Title: Interferon-gamma-inducible GTPase Ifgga3 protein (MGC108823) in Rattus norvegicus [Q5FVQ6]

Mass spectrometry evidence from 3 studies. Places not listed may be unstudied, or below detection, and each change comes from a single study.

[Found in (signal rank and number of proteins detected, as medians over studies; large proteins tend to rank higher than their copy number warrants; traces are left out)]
neurointermediate lobe of pituitary | rank 4700 of 7000 (1 study)

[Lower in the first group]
1 day of differentiation vs undifferentiated myoblasts — membrane-enriched fraction of rat L6 myoblast cell line differentiated into myotubes — 1.5x (n=3)
3 days of differentiation vs undifferentiated myoblasts — membrane-enriched fraction of rat L6 myoblast cell line differentiated into myotubes — 1.6x (n=3)
7-day myotubes vs undifferentiated myoblasts — membrane-enriched fraction of rat L6 myoblast cell line differentiated into myotubes — 2.2x (n=3)
dexamethasone vs untreated, both at 24 h — primary liver sinusoidal endothelial cells from male Sprague Dawley rats, cultured on collagen — 1.4x (n=3)
dexamethasone plus IL-1β vs IL-1β alone, at 24 h — primary liver sinusoidal endothelial cells from male Sprague Dawley rats, cultured on collagen — 1.4x (n=3)